Title: APC family permease (SAOUHSC_00569), Staphylococcus aureus [Q2G0J4]

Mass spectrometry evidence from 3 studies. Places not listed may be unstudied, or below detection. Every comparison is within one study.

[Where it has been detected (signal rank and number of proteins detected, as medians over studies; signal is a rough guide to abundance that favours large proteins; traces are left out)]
- cultured cells: no. 1000 of 1400 (1 study)

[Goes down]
- ciprofloxacin-resistant vs ciprofloxacin-sensitive strain, both in TSB medium — ciprofloxacin-resistant Staphylococcus aureus (strain NCTC 8325 background) vs ciprofloxacin-sensitive Staphylococcus aureus (strain NCTC 8325 background) — 1.9x (n=3)
- monensin-resistant mutant 2 vs susceptible parent strain — Staphylococcus aureus USA300 JE2 strains grown in Mueller-Hinton broth — 4.3x (n=2)
- monensin-resistant mutant 4 vs susceptible parent strain — Staphylococcus aureus USA300 JE2 strains grown in Mueller-Hinton broth — 4.8x (n=2)

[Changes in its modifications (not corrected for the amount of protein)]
- S470 phosphorylation (Q2G0J4): acidic pH 5.5 vs pH 7.4, wild type — Staphylococcus aureus NCTC 8325 cells — 2.9x lower (n=4)